glycogen phosphorylase, muscle form (XP_003122636.2), Sus scrofa

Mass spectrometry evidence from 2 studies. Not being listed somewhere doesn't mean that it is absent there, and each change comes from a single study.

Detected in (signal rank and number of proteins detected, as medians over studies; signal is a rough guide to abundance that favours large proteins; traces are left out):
  biceps femoris muscle  rank 9 of 910 (1 study)
  triceps brachii muscle  rank 13 of 950 (1 study)
  skeletal muscle  rank 22 of 1800 (2 studies, 17 to 27)
  skeletal muscle (thigh)  rank 22 of 1700 (1 study)
  skeletal muscle (upper arm)  rank 23 of 1600 (1 study)
  heart  rank 180 of 1300 (2 studies, 160 to 200)

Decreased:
  skeletal muscle of domestic pigs; DMD exon 52 deletion vs wild type, younger than 1 week: 4.3x (n=4)
  skeletal muscle of domestic pigs; DMD exon 52 deletion vs wild type, 4 months old: 1.8x (n=4)
  skeletal muscle of domestic pigs; DMD exon 52 deletion vs wild type, older than 6 months: 2x (n=2)